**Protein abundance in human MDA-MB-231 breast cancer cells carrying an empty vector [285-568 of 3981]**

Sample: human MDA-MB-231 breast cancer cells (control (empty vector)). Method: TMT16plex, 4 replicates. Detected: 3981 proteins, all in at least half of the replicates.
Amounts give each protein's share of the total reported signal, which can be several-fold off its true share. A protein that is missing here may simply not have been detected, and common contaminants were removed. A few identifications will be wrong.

Gene name,Accession,Protein name,Share (%)
RPL10,P27635,Large ribosomal subunit protein uL16,0.07
CACYBP,Q9HB71,Calcyclin-binding protein,0.07
MDH1,P40925,"Malate dehydrogenase, cytoplasmic",0.069
EIF5,P55010,Eukaryotic translation initiation factor 5,0.069
RPL18A,Q02543,Large ribosomal subunit protein eL20,0.069
NACA,E9PAV3,"Nascent polypeptide-associated complex subunit alpha, muscle-specific form",0.068
KPNA2,P52292,Importin subunit alpha-1,0.068
G3BP1,Q13283,Ras GTPase-activating protein-binding protein 1,0.068
SND1,Q7KZF4,Staphylococcal nuclease domain-containing protein 1,0.068
RPL9,P32969,Large ribosomal subunit protein uL6,0.068
HNRNPA3,P51991,Heterogeneous nuclear ribonucleoprotein A3,0.068
MAP1B,P46821,Microtubule-associated protein 1B,0.067
VDAC2,P45880,Non-selective voltage-gated ion channel VDAC2,0.067
TNPO1,Q92973,Transportin-1,0.067
ACAT1,P24752,"Acetyl-CoA acetyltransferase, mitochondrial",0.067
EIF3L,Q9Y262,Eukaryotic translation initiation factor 3 subunit L,0.067
HNRNPDL,O14979,Heterogeneous nuclear ribonucleoprotein D-like,0.067
FKBP4,Q02790,Peptidyl-prolyl cis-trans isomerase FKBP4,0.067
SLC25A3,Q00325,Solute carrier family 25 member 3,0.067
LMNB2,Q03252,Lamin-B2,0.067
KIF5B,P33176,Kinesin-1 heavy chain,0.066
RPL12,P30050,Large ribosomal subunit protein uL11,0.066
RPL15,P61313,Large ribosomal subunit protein eL15,0.066
CDK1,P06493,Cyclin-dependent kinase 1,0.066
TOMM34,Q15785,Mitochondrial import receptor subunit TOM34,0.066
EIF3I,Q13347,Eukaryotic translation initiation factor 3 subunit I,0.066
MYDGF,Q969H8,Myeloid-derived growth factor,0.065
GLUD1,P00367,"Glutamate dehydrogenase 1, mitochondrial",0.065
PSMD13,Q9UNM6,26S proteasome non-ATPase regulatory subunit 13,0.065
SSRP1,Q08945,FACT complex subunit SSRP1,0.065
RPS25,P62851,Small ribosomal subunit protein eS25,0.065
RPS13,P62277,Small ribosomal subunit protein uS15,0.065
RTRAF,Q9Y224,"RNA transcription, translation and transport factor protein",0.065
PABPC4,Q13310,Polyadenylate-binding protein 4,0.064
HADHA,P40939,"Trifunctional enzyme subunit alpha, mitochondrial",0.064
RPS5,P46782,Small ribosomal subunit protein uS7,0.064
RUVBL2,Q9Y230,RuvB-like 2,0.064
EIF3M,Q7L2H7,Eukaryotic translation initiation factor 3 subunit M,0.063
PSMA7,O14818,Proteasome subunit alpha type-7,0.063
ST13,P50502,Hsc70-interacting protein,0.062
TXNDC5,Q8NBS9,Thioredoxin domain-containing protein 5,0.062
SF3B3,Q15393,Splicing factor 3B subunit 3,0.062
WARS1,P23381,"Tryptophan--tRNA ligase, cytoplasmic",0.062
PRDX3,P30048,"Thioredoxin-dependent peroxide reductase, mitochondrial",0.061
XPO5,Q9HAV4,Exportin-5,0.061
DTYMK,P23919,Thymidylate kinase,0.061
DARS1,P14868,"Aspartate--tRNA ligase, cytoplasmic",0.061
GOT1,P17174,"Aspartate aminotransferase, cytoplasmic",0.06
RAB7A,P51149,Ras-related protein Rab-7a,0.06
EIF3F,O00303,Eukaryotic translation initiation factor 3 subunit F,0.06
PSMB6,P28072,Proteasome subunit beta type-6,0.06
ANP32A,P39687,Acidic leucine-rich nuclear phosphoprotein 32 family member A,0.06
CTPS1,P17812,CTP synthase 1,0.06
PABPC1,P11940,Polyadenylate-binding protein 1,0.06
RCN1,Q15293,Reticulocalbin-1,0.059
PCBP1,Q15365,Poly(rC)-binding protein 1,0.059
PSMA4,P25789,Proteasome subunit alpha type-4,0.059
RPL19,P84098,Large ribosomal subunit protein eL19,0.059
PARP1,P09874,Poly [ADP-ribose] polymerase 1,0.059
COPG1,Q9Y678,Coatomer subunit gamma-1,0.059
NOLC1,Q14978,Nucleolar and coiled-body phosphoprotein 1,0.058
SLC3A2,P08195,Amino acid transporter heavy chain SLC3A2,0.058
PSAT1,Q9Y617,Phosphoserine aminotransferase,0.058
NOP56,O00567,Nucleolar protein 56,0.058
MARS1,P56192,"Methionine--tRNA ligase, cytoplasmic",0.058
RPL11,P62913,Large ribosomal subunit protein uL5,0.057
PSMA6,P60900,Proteasome subunit alpha type-6,0.057
RPS15A,P62244,Small ribosomal subunit protein uS8,0.057
PCBP2,Q15366,Poly(rC)-binding protein 2,0.057
SF3B2,Q13435,Splicing factor 3B subunit 2,0.057
BZW1,Q7L1Q6,eIF5-mimic protein 2,0.057
RNH1,P13489,Ribonuclease inhibitor,0.057
DST,Q03001,Dystonin,0.056
RPS9,P46781,Small ribosomal subunit protein uS4,0.056
SRP72,O76094,Signal recognition particle subunit SRP72,0.056
HPRT1,P00492,Hypoxanthine-guanine phosphoribosyltransferase,0.056
PSMC4,P43686,26S proteasome regulatory subunit 6B,0.056
CAVIN1,Q6NZI2,Caveolae-associated protein 1,0.056
RPL21,P46778,Large ribosomal subunit protein eL21,0.055
RPS6,P62753,Small ribosomal subunit protein eS6,0.055
ARPC2,O15144,Actin-related protein 2/3 complex subunit 2,0.055
EIF2S1,P05198,Eukaryotic translation initiation factor 2 subunit 1,0.055
GLOD4,Q9HC38,Glyoxalase domain-containing protein 4,0.055
COPB2,P35606,Coatomer subunit beta',0.055
HNRNPF,P52597,Heterogeneous nuclear ribonucleoprotein F,0.055
PRKCSH,P14314,Glucosidase 2 subunit beta,0.055
ETFA,P13804,"Electron transfer flavoprotein subunit alpha, mitochondrial",0.055
PGM1,P36871,Phosphoglucomutase-1,0.055
NAA15,Q9BXJ9,"N-alpha-acetyltransferase 15, NatA auxiliary subunit",0.055
RPL32,P62910,Large ribosomal subunit protein eL32,0.054
IDH1,O75874,Isocitrate dehydrogenase [NADP] cytoplasmic,0.054
ARHGDIA,P52565,Rho GDP-dissociation inhibitor 1,0.054
PTGES3,Q15185,Prostaglandin E synthase 3,0.054
PNP,P00491,Purine nucleoside phosphorylase,0.054
PSMA2,P25787,Proteasome subunit alpha type-2,0.053
STRAP,Q9Y3F4,Serine-threonine kinase receptor-associated protein,0.053
ACTR2,P61160,Actin-related protein 2,0.053
DUT,P33316,"Deoxyuridine 5'-triphosphate nucleotidohydrolase, mitochondrial",0.053
TIMM44,O43615,Mitochondrial import inner membrane translocase subunit TIM44,0.053
CDC42,P60953,Cell division control protein 42 homolog,0.053
TBCA,O75347,Tubulin-specific chaperone A,0.053
TMED10,P49755,Transmembrane emp24 domain-containing protein 10,0.053
QARS1,P47897,Glutamine--tRNA ligase,0.053
HK2,P52789,Hexokinase-2,0.053
RTCB,Q9Y3I0,RNA-splicing ligase RtcB homolog,0.053
CS,O75390,"Citrate synthase, mitochondrial",0.052
KRT7,P08729,"Keratin, type II cytoskeletal 7",0.052
RPA1,P27694,Replication protein A 70 kDa DNA-binding subunit,0.052
PSMD7,P51665,26S proteasome non-ATPase regulatory subunit 7,0.052
GSTP1,P09211,Glutathione S-transferase P,0.052
SQSTM1,Q13501,Sequestosome-1,0.052
ELAVL1,Q15717,ELAV-like protein 1,0.052
CARS1,P49589,"Cysteine--tRNA ligase, cytoplasmic",0.051
HMGB1,P09429,High mobility group protein B1,0.051
PSMD3,O43242,26S proteasome non-ATPase regulatory subunit 3,0.051
FARSB,Q9NSD9,Phenylalanine--tRNA ligase beta subunit,0.05
PSMA1,P25786,Proteasome subunit alpha type-1,0.05
SARS1,P49591,"Serine--tRNA ligase, cytoplasmic",0.05
CKAP5,Q14008,Cytoskeleton-associated protein 5,0.05
PPM1G,O15355,Protein phosphatase 1G,0.05
MIF,P14174,Macrophage migration inhibitory factor,0.05
CDC37,Q16543,Hsp90 co-chaperone Cdc37,0.05
RPS21,P63220,Small ribosomal subunit protein eS21,0.05
NPEPPS,P55786,Puromycin-sensitive aminopeptidase,0.049
MCM3,P25205,DNA replication licensing factor MCM3,0.049
HARS1,P12081,"Histidine--tRNA ligase, cytoplasmic",0.049
ATP1A1,P05023,Sodium/potassium-transporting ATPase subunit alpha-1,0.049
DEK,P35659,Protein DEK,0.049
GLO1,Q04760,Lactoylglutathione lyase,0.049
YWHAQ,P27348,14-3-3 protein theta,0.049
RPL22,P35268,Large ribosomal subunit protein eL22,0.049
AIMP1,Q12904,Aminoacyl tRNA synthase complex-interacting multifunctional protein 1,0.049
NAT10,Q9H0A0,RNA cytidine acetyltransferase,0.049
PRPF19,Q9UMS4,Pre-mRNA-processing factor 19,0.048
UBA6,A0AVT1,Ubiquitin-like modifier-activating enzyme 6,0.048
DNAJC9,Q8WXX5,DnaJ homolog subfamily C member 9,0.048
HNRNPH1,P31943,Heterogeneous nuclear ribonucleoprotein H,0.048
MAPRE1,Q15691,Microtubule-associated protein RP/EB family member 1,0.048
SRP9,P49458,Signal recognition particle 9 kDa protein,0.048
SEPTIN9,Q9UHD8,Septin-9,0.048
RPL31,P62899,Large ribosomal subunit protein eL31,0.047
FDPS,P14324,Farnesyl pyrophosphate synthase,0.047
FBL,P22087,rRNA 2'-O-methyltransferase fibrillarin,0.047
UGP2,Q16851,UTP--glucose-1-phosphate uridylyltransferase,0.047
RPL18,Q07020,Large ribosomal subunit protein eL18,0.047
CAPG,P40121,Macrophage-capping protein,0.047
NUMA1,Q14980,Nuclear mitotic apparatus protein 1,0.047
RPS26,P62854,Small ribosomal subunit protein eS26,0.047
ATP5PO,P48047,"ATP synthase peripheral stalk subunit OSCP, mitochondrial",0.047
ATP2A2,P16615,Sarcoplasmic/endoplasmic reticulum calcium ATPase 2,0.047
RPL27A,P46776,Large ribosomal subunit protein uL15,0.047
LIMA1,Q9UHB6,LIM domain and actin-binding protein 1,0.046
RBMX,P38159,"RNA-binding motif protein, X chromosome",0.046
MANF,P55145,Mesencephalic astrocyte-derived neurotrophic factor,0.046
HMGB2,P26583,High mobility group protein B2,0.046
RPL35A,P18077,Large ribosomal subunit protein eL33,0.046
UBR4,Q5T4S7,E3 ubiquitin-protein ligase UBR4,0.046
PSME1,Q06323,Proteasome activator complex subunit 1,0.046
SRSF1,Q07955,Serine/arginine-rich splicing factor 1,0.045
SNRPB,P14678,Small nuclear ribonucleoprotein-associated proteins B and B',0.045
UPF1,Q92900,Regulator of nonsense transcripts 1,0.045
PSAP,P07602,Prosaposin,0.045
CCN1,O00622,CCN family member 1,0.045
TCOF1,Q13428,Treacle protein,0.045
HNRNPUL1,Q9BUJ2,Heterogeneous nuclear ribonucleoprotein U-like protein 1,0.045
PLS3,P13797,Plastin-3,0.045
COTL1,Q14019,Coactosin-like protein,0.045
RPS15,P62841,Small ribosomal subunit protein uS19,0.045
HNRNPA0,Q13151,Heterogeneous nuclear ribonucleoprotein A0,0.045
KTN1,Q86UP2,Kinectin,0.045
PSMA5,P28066,Proteasome subunit alpha type-5,0.045
YWHAG,P61981,14-3-3 protein gamma,0.045
NOP58,Q9Y2X3,Nucleolar protein 58,0.045
ADH5,P11766,Alcohol dehydrogenase class-3,0.045
NARS1,O43776,"Asparagine--tRNA ligase, cytoplasmic",0.044
TMPO,P42166,"Lamina-associated polypeptide 2, isoform alpha",0.044
SRRT,Q9BXP5,Serrate RNA effector molecule homolog,0.044
EHD1,Q9H4M9,EH domain-containing protein 1,0.044
UBAP2L,Q14157,Ubiquitin-associated protein 2-like,0.044
NT5E,P21589,5'-nucleotidase,0.044
C1QBP,Q07021,"Complement component 1 Q subcomponent-binding protein, mitochondrial",0.044
PSMA3,P25788,Proteasome subunit alpha type-3,0.044
PPID,Q08752,Peptidyl-prolyl cis-trans isomerase D,0.044
SFN,P31947,14-3-3 protein sigma,0.043
THRAP3,Q9Y2W1,Thyroid hormone receptor-associated protein 3,0.043
SMAP,O00193,Small acidic protein,0.043
ACO1,P21399,Cytoplasmic aconitate hydratase,0.043
SEPTIN2,Q15019,Septin-2,0.043
CD44,P16070,CD44 antigen,0.043
BANF1,O75531,Barrier-to-autointegration factor,0.043
RPS14,P62263,Small ribosomal subunit protein uS11,0.043
SGTA,O43765,Small glutamine-rich tetratricopeptide repeat-containing protein alpha,0.042
RPL30,P62888,Large ribosomal subunit protein eL30,0.042
MAT2A,P31153,S-adenosylmethionine synthase isoform type-2,0.042
CTSD,P07339,Cathepsin D,0.042
HNRNPH3,P31942,Heterogeneous nuclear ribonucleoprotein H3,0.042
PSMC5,P62195,26S proteasome regulatory subunit 8,0.042
PRDX5,P30044,"Peroxiredoxin-5, mitochondrial",0.042
RPL13,P26373,Large ribosomal subunit protein eL13,0.042
RANBP1,P43487,Ran-specific GTPase-activating protein,0.042
ETF1,P62495,Eukaryotic peptide chain release factor subunit 1,0.042
EGFR,P00533,Epidermal growth factor receptor,0.041
CNN3,Q15417,Calponin-3,0.041
PHGDH,O43175,D-3-phosphoglycerate dehydrogenase,0.041
PEBP1,P30086,Phosphatidylethanolamine-binding protein 1,0.041
NUTF2,P61970,Nuclear transport factor 2,0.041
EIF5A,P63241,Eukaryotic translation initiation factor 5A-1,0.041
PYGL,P06737,"Glycogen phosphorylase, liver form",0.041
DDX46,Q7L014,Probable ATP-dependent RNA helicase DDX46,0.041
API5,Q9BZZ5,Apoptosis inhibitor 5,0.04
HDGF,P51858,Hepatoma-derived growth factor,0.04
ANP32B,Q92688,Acidic leucine-rich nuclear phosphoprotein 32 family member B,0.04
VPS35,Q96QK1,Vacuolar protein sorting-associated protein 35,0.04
RRBP1,Q9P2E9,Ribosome-binding protein 1,0.04
HK1,P19367,Hexokinase-1,0.04
CPNE1,Q99829,Copine-1,0.04
DDX39B,Q13838,Spliceosome RNA helicase DDX39B,0.04
DDT,P30046,D-dopachrome decarboxylase,0.04
SMC4,Q9NTJ3,Structural maintenance of chromosomes protein 4,0.04
ALDH18A1,P54886,Delta-1-pyrroline-5-carboxylate synthase,0.04
LONP1,P36776,"Lon protease homolog, mitochondrial",0.039
PDLIM5,Q96HC4,PDZ and LIM domain protein 5,0.039
SRSF3,P84103,Serine/arginine-rich splicing factor 3,0.039
DNAJA1,P31689,DnaJ homolog subfamily A member 1,0.039
MSH6,P52701,DNA mismatch repair protein Msh6,0.039
ARF4,P18085,ADP-ribosylation factor 4,0.039
PSMB2,P49721,Proteasome subunit beta type-2,0.039
DPYSL2,Q16555,Dihydropyrimidinase-related protein 2,0.039
MCM4,P33991,DNA replication licensing factor MCM4,0.038
RPL27,P61353,Large ribosomal subunit protein eL27,0.038
RPL29,P47914,Large ribosomal subunit protein eL29,0.038
ECPAS,Q5VYK3,Proteasome adapter and scaffold protein ECM29,0.038
ACAT2,Q9BWD1,"Acetyl-CoA acetyltransferase, cytosolic",0.038
DYNC1LI1,Q9Y6G9,Cytoplasmic dynein 1 light intermediate chain 1,0.038
PRMT5,O14744,Protein arginine N-methyltransferase 5,0.038
FUBP1,Q96AE4,Far upstream element-binding protein 1,0.038
PAFAH1B1,P43034,Platelet-activating factor acetylhydrolase IB subunit beta,0.038
ANP32E,Q9BTT0,Acidic leucine-rich nuclear phosphoprotein 32 family member E,0.038
HSPA4L,O95757,Heat shock 70 kDa protein 4L,0.038
NUDCD1,Q96RS6,NudC domain-containing protein 1,0.038
RSL1D1,O76021,Ribosomal L1 domain-containing protein 1,0.037
AK2,P54819,"Adenylate kinase 2, mitochondrial",0.037
SRP68,Q9UHB9,Signal recognition particle subunit SRP68,0.037
COPS2,P61201,COP9 signalosome complex subunit 2,0.037
IPO9,Q96P70,Importin-9,0.037
HADHB,P55084,"Trifunctional enzyme subunit beta, mitochondrial",0.037
DCTN2,Q13561,Dynactin subunit 2,0.037
DLD,P09622,"Dihydrolipoyl dehydrogenase, mitochondrial",0.037
SNRNP70,P08621,U1 small nuclear ribonucleoprotein 70 kDa,0.037
ALDH9A1,P49189,4-trimethylaminobutyraldehyde dehydrogenase,0.037
TXNDC17,Q9BRA2,Thioredoxin domain-containing protein 17,0.037
SF3A3,Q12874,Splicing factor 3A subunit 3,0.037
DDX17,Q92841,Probable ATP-dependent RNA helicase DDX17,0.037
MCM2,P49736,DNA replication licensing factor MCM2,0.037
EIF3D,O15371,Eukaryotic translation initiation factor 3 subunit D,0.037
TUBB4B,P68371,Tubulin beta-4B chain,0.037
PUF60,Q9UHX1,Poly(U)-binding-splicing factor PUF60,0.036
DHX30,Q7L2E3,ATP-dependent RNA helicase DHX30,0.036
GBE1,Q04446,"1,4-alpha-glucan-branching enzyme",0.036
SMC3,Q9UQE7,Structural maintenance of chromosomes protein 3,0.036
MCM7,P33993,DNA replication licensing factor MCM7,0.036
RBM39,Q14498,RNA-binding protein 39,0.036
PTPN11,Q06124,Tyrosine-protein phosphatase non-receptor type 11,0.036
RPL24,P83731,Large ribosomal subunit protein eL24,0.036
NUP93,Q8N1F7,Nuclear pore complex protein Nup93,0.036
HEATR1,Q9H583,HEAT repeat-containing protein 1,0.036
EIF4H,Q15056,Eukaryotic translation initiation factor 4H,0.036
TRAP1,Q12931,"Heat shock protein 75 kDa, mitochondrial",0.036
NUDT21,O43809,Cleavage and polyadenylation specificity factor subunit 5,0.035
SF3A1,Q15459,Splicing factor 3A subunit 1,0.035
EIF2A,Q9BY44,Eukaryotic translation initiation factor 2A,0.035
DKC1,O60832,H/ACA ribonucleoprotein complex subunit DKC1,0.035
DNM1L,O00429,Dynamin-1-like protein,0.035
TUBB6,Q9BUF5,Tubulin beta-6 chain,0.035
PYGB,P11216,"Glycogen phosphorylase, brain form",0.035
RBM14,Q96PK6,RNA-binding protein 14,0.034
CAPNS1,P04632,Calpain small subunit 1,0.034
PDCD5,O14737,Programmed cell death protein 5,0.034
DNAJB1,P25685,DnaJ homolog subfamily B member 1,0.034
TOP1,P11387,DNA topoisomerase 1,0.034
EIF6,P56537,Eukaryotic translation initiation factor 6,0.034
CLTA,P09496,Clathrin light chain A,0.034
NCAPD2,Q15021,Condensin complex subunit 1,0.034
FXR1,P51114,RNA-binding protein FXR1,0.034